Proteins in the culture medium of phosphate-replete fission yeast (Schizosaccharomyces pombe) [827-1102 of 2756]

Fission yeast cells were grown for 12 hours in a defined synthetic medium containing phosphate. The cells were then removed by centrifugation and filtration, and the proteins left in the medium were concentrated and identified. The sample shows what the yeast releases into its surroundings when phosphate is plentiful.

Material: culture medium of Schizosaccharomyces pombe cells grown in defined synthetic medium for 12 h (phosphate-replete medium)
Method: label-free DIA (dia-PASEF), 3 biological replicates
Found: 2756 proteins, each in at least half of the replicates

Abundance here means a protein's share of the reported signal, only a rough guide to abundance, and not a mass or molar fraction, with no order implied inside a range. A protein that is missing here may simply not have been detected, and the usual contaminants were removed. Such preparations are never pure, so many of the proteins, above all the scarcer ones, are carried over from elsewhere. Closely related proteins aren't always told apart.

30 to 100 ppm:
ade7, Phosphoribosylaminoimidazole-succinocarboxamide synthase
adi1, Acireductone dioxygenase — annotated in: cytoplasm and nucleus
alp14, Spindle pole body component alp14 — annotated in: cytoplasm and cytoskeleton
alt1, Putative alanine aminotransferase — annotated in: cytoplasm and mitochondrion
anp1, Mannan polymerase II complex anp1 subunit — annotated in: endoplasmic reticulum and Golgi
apl6, AP-3 complex subunit beta — annotated in: Golgi and cytoplasmic vesicle
aps1, Diphosphoinositol polyphosphate phosphohydrolase aps1
apt1, Adenine phosphoribosyltransferase — annotated in: cytoplasm and nucleus
arx1, Probable metalloprotease arx1 — annotated in: cytoplasm and nucleus
ase1, Anaphase spindle elongation protein 1 — annotated in: cytoplasm and cytoskeleton
atp18, ATP synthase subunit J, mitochondrial — annotated in: mitochondrion
atx1, Metal homeostasis factor atx1 — annotated in: cytoplasm and nucleus
bdf1, SWR1 complex bromodomain subunit bdf1 — annotated in: nucleus
bfr1, Brefeldin A resistance protein — annotated in: membrane
big1, Protein big1 — annotated in: endoplasmic reticulum and vacuole
bob1, Probable prefoldin subunit 5 — annotated in: cytoplasm
bpb1, Branchpoint-bridging protein — annotated in: cytoplasm and nucleus
bro1, Vacuolar protein-sorting protein bro1 — annotated in: cytoplasm and endosome
cat1, Cationic amino acid transporter 1 — annotated in: cell membrane and cell tip
cbf5, H/ACA ribonucleoprotein complex subunit cbf5 — annotated in: nucleus and nucleolus
cbr1, NADH-cytochrome b5 reductase 1 — annotated in: mitochondrion
cct3, T-complex protein 1 subunit gamma — annotated in: cytoplasm
cdb4, Curved DNA-binding protein — annotated in: nucleus
cdc3, Profilin — annotated in: cytoplasm and cytoskeleton
cgs1, cAMP-dependent protein kinase regulatory subunit
chc1, Probable clathrin heavy chain — annotated in: cytoplasmic vesicle membrane and membrane
cid14, Poly(A) RNA polymerase cid14 — annotated in: nucleus and nucleolus
cip2, RNA-binding post-transcriptional regulator cip2 — annotated in: cytoplasm
clr6, Histone deacetylase clr6 — annotated in: nucleus
coq5, 2-methoxy-6-polyprenyl-1,4-benzoquinol methylase, mitochondrial — annotated in: mitochondrion
cue3, CUE domain-containing protein 3 — annotated in: cytoplasm and nucleus
cut15, Importin subunit alpha-1 — annotated in: nucleus
cwf18, Pre-mRNA-splicing factor cwf18 — annotated in: nucleus
cwf5, Pre-mRNA-splicing factor cwf5 — annotated in: nucleus
dbp7, ATP-dependent RNA helicase dbp7 — annotated in: nucleus and nucleolus
did4, ESCRT-III complex subunit did4 — annotated in: cytoplasm and endosome membrane
dld1, Dihydrolipoyl dehydrogenase, mitochondrial — annotated in: mitochondrion
dph2, 2-(3-amino-3-carboxypropyl)histidine synthase subunit 2 — annotated in: cytoplasm
dus3, tRNA-dihydrouridine(47) synthase [NAD(P)(+)] — annotated in: cytoplasm and nucleus
efg1, rRNA-processing protein efg1 — annotated in: nucleus and nucleolus
eif3h, Eukaryotic translation initiation factor 3 subunit H — annotated in: cytoplasm and nucleus
elp4, Elongator complex protein 4 — annotated in: cytoplasm and nucleus
erg12, Mevalonate kinase — annotated in: cytoplasm and nucleus
erg5, C-22 sterol desaturase ERG5
esf1, Pre-rRNA-processing protein esf1 — annotated in: nucleus and nucleolus
esf2, Pre-rRNA-processing protein esf2 — annotated in: nucleus and nucleolus
fcp1, RNA polymerase II subunit A C-terminal domain phosphatase — annotated in: nucleus
fft2, ATP-dependent helicase fft2 — annotated in: cytoplasm and nucleus
fhn1, Non-classical export protein 2 homolog — annotated in: cytoplasm and Golgi
fkbp39, FK506-binding protein 39 kDa — annotated in: nucleus and nucleolus
fma1, Methionine aminopeptidase 1 — annotated in: cytoplasm and nucleus
gcd1, Glucose-6-phosphate 1-dehydrogenase gcd1 — annotated in: cytoplasm
glo2, Probable hydroxyacylglutathione hydrolase glo2 — annotated in: cytoplasm and nucleus
gma12, Alpha-1,2-galactosyltransferase — annotated in: Golgi
grn1, GTPase grn1 — annotated in: nucleus and nucleolus
gtp1, GTP-binding protein 1
gyp51, GTPase activating protein Gyp51 — annotated in: membrane and cytoplasm
hal4, Serine/threonine-protein kinase hal4 — annotated in: cytoplasm
hbs1, Elongation factor 1 alpha-like protein — annotated in: cytoplasm
hem1, 5-aminolevulinate synthase, mitochondrial — annotated in: mitochondrion
hmt2, Sulfide:quinone oxidoreductase, mitochondrial — annotated in: mitochondrion
hnt1, Adenosine 5'-monophosphoramidase hnt1 — annotated in: nucleus
hsp78, Heat shock protein 78, mitochondrial — annotated in: mitochondrion
hub1, Ubiquitin-like modifier hub1 — annotated in: nucleus and cytoplasm
ies4, INO80 complex subunit 4 — annotated in: cytoplasm and nucleus
ies6, Chromatin-remodeling complex subunit ies6 — annotated in: nucleus
irs1, Isoleucine--tRNA ligase, cytoplasmic — annotated in: cytoplasm
isn1, IMP-specific 5'-nucleotidase 1
iws1, Transcription factor iws1 — annotated in: nucleus
kri1, Protein kri1 — annotated in: nucleus and nucleolus
lsg1, Large subunit GTPase 1 — annotated in: cytoplasm
lsm7, LSM complex subunit lsm7 — annotated in: cytoplasm and nucleus
ltv1, Protein LTV1 — annotated in: nucleus and cytoplasm
lub1, Ubiquitin homeostasis protein lub1 — annotated in: nucleus and cytoplasm
mal3, Microtubule integrity protein mal3 — annotated in: cytoplasm and cytoskeleton
mdm28, LETM1 domain-containing protein mdm28, mitochondrial — annotated in: mitochondrion
mdn1, Midasin — annotated in: nucleus and nucleolus
mot1, TATA-binding protein-associated factor mot1 — annotated in: nucleus
mra1, Ribosomal RNA small subunit methyltransferase mra1 — annotated in: nucleus and nucleolus
mrpl19, Large ribosomal subunit protein uL11m — annotated in: mitochondrion and cytoplasm
mtr4, ATP-dependent RNA helicase mtr4 — annotated in: nucleus
mug143, Meiotically up-regulated gene 143 protein — annotated in: mitochondrion
mug147, Meiotically up-regulated gene 147 protein — annotated in: cytoplasm and nucleus
ncb2, Negative cofactor 2 complex subunit beta — annotated in: cytoplasm and nucleus
nhp6, Non-histone chromosomal protein 6 — annotated in: nucleus and chromosome
nog1, Probable nucleolar GTP-binding protein 1 — annotated in: nucleus and nucleolus
nog2, Nucleolar GTP-binding protein 2 — annotated in: nucleus and nucleolus
not3, General negative regulator of transcription subunit 3 — annotated in: cytoplasm and nucleus
npl4, Nuclear protein localization protein 4 — annotated in: cytoplasm and perinuclear region
nsa2, Ribosome biogenesis protein nsa2 — annotated in: nucleus and nucleolus
nup146, Nucleoporin nup146 — annotated in: cytoplasm and nucleus
nup211, Nucleoporin nup211 — annotated in: cytoplasm and nucleus
nup40, Nucleoporin nup40 — annotated in: nucleus and nuclear pore complex
opy1, Pleckstrin homology domain protein opy1 — annotated in: cell tip and cell membrane
osh3, Oxysterol-binding protein homolog C23H4.01c — annotated in: cytoplasm
pam1, Probable proteasome subunit beta type-6 — annotated in: cytoplasm and nucleus
pam16, Mitochondrial import inner membrane translocase subunit tim16 — annotated in: mitochondrion
pda1, Pyruvate dehydrogenase E1 component subunit alpha, mitochondrial — annotated in: mitochondrion
pdb1, Pyruvate dehydrogenase E1 component subunit beta, mitochondrial — annotated in: mitochondrion
pdc1, Enhancer of mRNA-decapping protein 4-like protein pdc1 — annotated in: cytoplasm and p-body
pep12, Syntaxin pep12 — annotated in: endoplasmic reticulum
pet117, Protein pet117, mitochondrial — annotated in: mitochondrion
pfh1, ATP-dependent DNA helicase pfh1 — annotated in: nucleus and nucleolus
pim1, Lon protease homolog, mitochondrial — annotated in: mitochondrion
plo1, Serine/threonine-protein kinase plo1 — annotated in: chromosome and centromere
pnc1, Nicotinamidase — annotated in: cytoplasm and nucleus
pob3, FACT complex subunit pob3 — annotated in: nucleus and chromosome
ppa2, Major serine/threonine-protein phosphatase PP2A-2 catalytic subunit
ppk21, Serine/threonine-protein kinase ppk21 — annotated in: cytoplasm and nucleus
ppk5, Serine/threonine-protein kinase ppk5 — annotated in: cytoplasm
pro1, Probable gamma-glutamyl phosphate reductase
prp1, Pre-mRNA-splicing factor prp1 — annotated in: nucleus
prp11, Pre-mRNA-processing ATP-dependent RNA helicase prp11 — annotated in: nucleus
prp17, Pre-mRNA-processing factor 17 — annotated in: nucleus
prp43, Probable pre-mRNA-splicing factor ATP-dependent RNA helicase prp43 — annotated in: nucleus
ptl2, Triacylglycerol lipase ptl2 — annotated in: lipid droplet
pub1, E3 ubiquitin-protein ligase pub1 — annotated in: membrane and cytoplasm
rad21, Cohesin subunit rad21 — annotated in: nucleus and chromosome
ras1, Ras-like protein 1 — annotated in: cell membrane
ret3, Probable coatomer subunit zeta — annotated in: cytoplasm and Golgi
rga3, Probable Rho-type GTPase-activating protein 3 — annotated in: cell tip
rli1, Translation initiation factor rli1 — annotated in: cytoplasm and nucleus
rnp24, RNA-binding protein rnp24 — annotated in: nucleus
rpb10, DNA-directed RNA polymerases I, II, and III subunit RPABC5 — annotated in: nucleus
rpc19, DNA-directed RNA polymerases I and III subunit RPAC2 — annotated in: nucleus
rpc37, DNA-directed RNA polymerase III subunit rpc5 — annotated in: cytoplasm and nucleus
rpl101, Large ribosomal subunit protein uL1B — annotated in: cytoplasm
rpl13, Large ribosomal subunit protein eL13 — annotated in: cytoplasm
rpl14, Large ribosomal subunit protein eL14 — annotated in: cytoplasm and nucleus
rpl15, Large ribosomal subunit protein eL15A — annotated in: cytoplasm and nucleus
rpl1801, Large ribosomal subunit protein eL18A — annotated in: cytoplasm
rpl2001/rpl2002, Large ribosomal subunit protein eL20A — annotated in: cytoplasm
rpl2301/rpl2302, Large ribosomal subunit protein uL14A — annotated in: cytoplasm and nucleus
rpl2402/rpl2401, Large ribosomal subunit protein eL24B — annotated in: cytoplasm
rpl2502, Large ribosomal subunit protein uL23B — annotated in: cytoplasm
rpl26, Large ribosomal subunit protein uL24 — annotated in: cytoplasm and nucleus
rpl31, Large ribosomal subunit protein eL31 — annotated in: cytoplasm
rpl35a, Large ribosomal subunit protein eL33B — annotated in: cytoplasm
rpl39, Large ribosomal subunit protein eL39 — annotated in: cytoplasm
rpn1, 26S proteasome regulatory subunit rpn1
rpn11, 26S proteasome regulatory subunit rpn11
rpn1301, Proteasomal ubiquitin receptor ADRM1 homolog rpn1301 — annotated in: cytoplasm and nucleus
rps1101/rps1102, Small ribosomal subunit protein uS17A — annotated in: cytoplasm and nucleus
rps1201, Small ribosomal subunit protein eS12A — annotated in: cytoplasm
rps1801/rps1802, Small ribosomal subunit protein uS13A — annotated in: cytoplasm
rps2, Small ribosomal subunit protein uS5 — annotated in: cytoplasm
rps2201/rps2202, Small ribosomal subunit protein uS8A — annotated in: cytoplasm and nucleus
rps2601, Small ribosomal subunit protein eS26A — annotated in: cytoplasm
rps27, Small ribosomal subunit protein eS27 — annotated in: cytoplasm
rps29, Small ribosomal subunit protein uS14 — annotated in: cytoplasm and nucleus
rps3, Small ribosomal subunit protein uS3 — annotated in: cytoplasm
rps3001/rps3002, Small ribosomal subunit protein eS30A — annotated in: cytoplasm and nucleus
rps801/rps802, Small ribosomal subunit protein eS8A — annotated in: cytoplasm
rqc1, Ribosome quality control complex subunit 1 — annotated in: cytoplasm
rrb1, Ribosome assembly protein rrb1 — annotated in: cytoplasm and nucleus
rrp12, Putative ribosomal RNA-processing protein 12 — annotated in: nucleus and cytoplasm
rrp7, Ribosomal RNA-processing protein 7 — annotated in: cytoplasm and nucleus
sdh1, Probable succinate dehydrogenase [ubiquinone] flavoprotein subunit, mitochondrial — annotated in: mitochondrion
sec13, Protein transport protein sec13 — annotated in: cytoplasmic vesicle and copii-coated vesicle membrane
sec14, Sec14 cytosolic factor — annotated in: nucleus and prospore membrane
sec18, Vesicular-fusion protein sec18 — annotated in: cytoplasm
sec231, Protein transport protein sec23-1 — annotated in: cytoplasm and cytoplasmic vesicle
sec65, Signal recognition particle sec65 subunit — annotated in: cytoplasm and nucleus
sec71, ADP-ribosylation factor guanine nucleotide-exchange factor sec71 — annotated in: cytoplasm and Golgi
sgm1, Protein sgm1 — annotated in: cytoplasm and Golgi
shg1, Set1 complex component shg1 — annotated in: nucleus and cytoplasm
sid2, Serine/threonine-protein kinase sid2 — annotated in: cytoplasm and cytoskeleton
slm1, Cytoskeletal signaling protein slm1 — annotated in: cell tip
smb1, Small nuclear ribonucleoprotein-associated protein B — annotated in: nucleus and cytoplasm
snx41, Sorting nexin-41 — annotated in: cytoplasm and endosome membrane
SPAC1565.02c, Putative Rho GTPase-activating protein C1565.02c — annotated in: Golgi
SPAC167.05, Uncharacterized protein C167.05
SPAC1687.09, Increased rDNA silencing protein 4 homolog
SPAC1687.21, Probable phosphatase C1687.21 — annotated in: cytoplasm and nucleus
SPAC16C9.04c, Putative general negative regulator of transcription C16C9.04c — annotated in: nucleus
SPAC1705.02, SERF-like protein C1705.02 — annotated in: cytoplasm and nucleus
SPAC17H9.13c, Probable glutamate 5-kinase — annotated in: cytoplasm
SPAC1F12.07, Putative phosphoserine aminotransferase
SPAC222.08c, Uncharacterized glutaminase C222.08c — annotated in: cytoplasm
SPAC222.17, Uncharacterized protein C222.17
SPAC227.10, Probable prefoldin subunit 2
SPAC22A12.14c, BSD domain-containing protein C22A12.14c — annotated in: cytoplasm
SPAC22F3.15, Uncharacterized protein C22F3.15
SPAC23A1.14c, Uncharacterized trans-sulfuration enzyme C23A1.14c
SPAC23D3.12, Putative inorganic phosphate transporter C23D3.12 — annotated in: membrane
SPAC26A3.11, Hydrolase C26A3.11
SPAC29A4.15, Serine--tRNA ligase, cytoplasmic — annotated in: cytoplasm and cytosol
SPAC2E11.16c, Putative alpha,alpha-trehalose-phosphate synthase [UDP-forming] 106 kDa subunit
SPAC2E11.17, Uncharacterized protein UNK4.17 — annotated in: cytoplasm and nucleus
SPAC2E1P5.05, Uncharacterized WD repeat-containing protein C2E1P5.05 — annotated in: nucleus
SPAC2F7.07c, Uncharacterized protein C2F7.07c
SPAC31A2.12, Arrestin domain-containing protein C31A2.12 — annotated in: membrane
SPAC3F10.09, 1-(5-phosphoribosyl)-5-[(5-phosphoribosylamino)methylideneamino] imidazole-4-carboxamide isomerase — annotated in: cytoplasm
SPAC3H5.08c, Uncharacterized WD repeat-containing protein C3H5.08c — annotated in: endoplasmic reticulum and nucleus
SPAC4A8.02c, UPF0047 protein C4A8.02c
SPAC4H3.01, Uncharacterized J domain-containing protein C4H3.01
SPAC5H10.10, Putative NADPH dehydrogenase C5H10.10
SPAC607.02c, UPF0653 protein C607.02c — annotated in: nucleus and nucleolus
SPAC644.13c, Protein YIP4 — annotated in: membrane
SPAC694.02, Uncharacterized helicase C694.02 — annotated in: cytoplasm
SPAC6G9.01c, Uncharacterized protein C6G9.01c
SPAC869.02c, Flavohemoprotein — annotated in: cytoplasm and nucleus
SPAC9.07c, Uncharacterized GTP-binding protein C9.07c
SPAC926.08c, Ribosome production factor 2 homolog — annotated in: nucleus and nucleolus
SPAPB1A10.06c, Putative ATP-dependent RNA helicase PB1A10.06c — annotated in: nucleus and nucleolus
SPAPB1A10.16, Uncharacterized protein PB1A10.16, mitochondrial — annotated in: mitochondrion
SPAPB24D3.03, Putative agmatinase 3
SPBC119.09c, Uncharacterized protein C119.09c — annotated in: endoplasmic reticulum
SPBC119.18, Uncharacterized protein C119.18
SPBC11C11.10, tRNA pseudouridine synthase 4 — annotated in: nucleus and mitochondrion
SPBC12C2.03c, Uncharacterized FAD-binding protein C12C2.03c
SPBC12C2.04, Uncharacterized protein C12C2.04
SPBC146.08c, S1-like domain-containing protein C146.08c — annotated in: cytoplasm and nucleus
SPBC15C4.04c, Uncharacterized amino-acid permease C15C4.04c — annotated in: Golgi and membrane
SPBC16A3.02c, Zinc-type alcohol dehydrogenase-like protein C16A3.02c — annotated in: Golgi and endoplasmic reticulum
SPBC16E9.15, Uncharacterized protein C16E9.15
SPBC1711.05, LisH domain-containing protein C1711.05 — annotated in: nucleus and nucleolus
SPBC17G9.06c, Putative lysine N-acyltransferase C17G9.06c — annotated in: cytoplasm and nucleus
SPBC20F10.07, Uncharacterized membrane protein C20F10.07 — annotated in: membrane
SPBC21B10.02, Uncharacterized protein C21B10.02
SPBC23E6.06c, 3,4-dihydroxy-2-butanone 4-phosphate synthase
SPBC23G7.10c, Putative NADPH dehydrogenase C23G7.10c
SPBC25B2.10, Universal stress protein A family protein C25B2.10 — annotated in: barrier septum and cell tip
SPBC26H8.11c, Uncharacterized protein C26H8.11c — annotated in: cytoplasm and nucleus
SPBC29A10.16c, Probable cytochrome b5 1 — annotated in: endoplasmic reticulum and microsome membrane
SPBC4F6.12, LIM domain-containing protein C4F6.12
SPBC543.02c, DnaJ homolog subfamily C member 7 homolog — annotated in: cytoplasm
SPBC651.09c, RNA polymerase-associated protein C651.09c — annotated in: nucleus and nucleoplasm
SPBC725.01, Aspartate aminotransferase, mitochondrial — annotated in: mitochondrion
SPBC800.12c, Uncharacterized ubiquitin-like protein C800.12c — annotated in: cytoplasm and nucleus
SPBC8E4.01c, Putative inorganic phosphate transporter C8E4.01c — annotated in: membrane
SPBC8E4.04, Uncharacterized oxidoreductase C8E4.04 — annotated in: cytoplasm and nucleus
SPBP4H10.18c, Uncharacterized protein P4H10.18c — annotated in: mitochondrion
SPBPJ4664.04, Putative coatomer subunit alpha — annotated in: cytoplasm and Golgi
SPCC1223.01, E3 ubiquitin-protein ligase hel2 — annotated in: cytoplasm
SPCC1235.01, Uncharacterized protein C1235.01 — annotated in: cytoplasm
SPCC126.11c, Uncharacterized RNA-binding protein C126.11c — annotated in: nucleus and nucleolus
SPCC1393.12, Uncharacterized protein C1393.12 — annotated in: cytoplasm
SPCC1672.11c, Probable cation-transporting ATPase C1672.11c — annotated in: membrane
SPCC613.01, Uncharacterized protein CC613.01 — annotated in: membrane
SPCC737.06c, Putative glutamate--cysteine ligase regulatory subunit — annotated in: cytoplasm
SPCC962.01, Uncharacterized protein C962.01 — annotated in: membrane
spd2, S-phase delaying protein 2 — annotated in: cytoplasm and nucleus
spt16, FACT complex subunit spt16 — annotated in: nucleus and chromosome
ssn6, General transcriptional corepressor ssn6 — annotated in: cytoplasm and nucleus
sty1, Mitogen-activated protein kinase sty1 — annotated in: cytoplasm and nucleus
sup45, Eukaryotic peptide chain release factor subunit 1 — annotated in: cytoplasm
syp1, Cytoskeletal protein syp1 — annotated in: cytoplasm and cytoskeleton
taf10, SAGA complex/transcription factor TFIID complex subunit Taf10 — annotated in: nucleus
tam9, Large ribosomal subunit protein bL31m — annotated in: mitochondrion
tea1, Tip elongation aberrant protein 1 — annotated in: cytoplasm and cytoskeleton
tfa1, Transcription initiation factor IIE subunit alpha — annotated in: nucleus
tif11, Eukaryotic translation initiation factor 1A
tif213, Eukaryotic translation initiation factor 2 subunit gamma — annotated in: cytoplasm and cytosol
tif223, Translation initiation factor eIF2B subunit gamma — annotated in: cytoplasm and cytosol
tif451, Eukaryotic translation initiation factor 4E-1
tim8, Mitochondrial import inner membrane translocase subunit tim8 — annotated in: mitochondrion
top2, DNA topoisomerase 2 — annotated in: nucleus
trx2, Thioredoxin-2, mitochondrial — annotated in: mitochondrion
tub1, Tubulin alpha-2 chain — annotated in: cytoplasm and cytoskeleton
ubc12, NEDD8-conjugating enzyme ubc12
ubc4, Ubiquitin-conjugating enzyme E2 4
ubp7, Probable ubiquitin carboxyl-terminal hydrolase 7
ubx4, UBX domain-containing protein 4 — annotated in: cytoplasm and nucleus
uch2, Ubiquitin carboxyl-terminal hydrolase 2 — annotated in: nucleus
ucp7, UBA domain-containing protein 7
ump1, Probable proteasome maturation factor ump1 — annotated in: cytoplasm and nucleus
uso1, Intracellular protein transport protein uso1 — annotated in: cytoplasm and cytoskeleton
utp7, Probable U3 small nucleolar RNA-associated protein 7 — annotated in: nucleus and nucleolus
uvi31, UV-induced protein uvi31 — annotated in: mitochondrion and cytoplasm
vcx1, Vacuolar calcium ion transporter — annotated in: vacuole and endoplasmic reticulum
vma1, V-type proton ATPase catalytic subunit A — annotated in: vacuole
vms1, tRNA endonuclease vms1 — annotated in: cytoplasm and mitochondrion
vps24, Vacuolar protein sorting-associated protein 24 — annotated in: endosome membrane and endomembrane system
vps51, Vacuolar protein sorting-associated protein 51 — annotated in: cytoplasm and nucleus
vtc2, Vacuolar transporter chaperone complex subunit 2 — annotated in: vacuole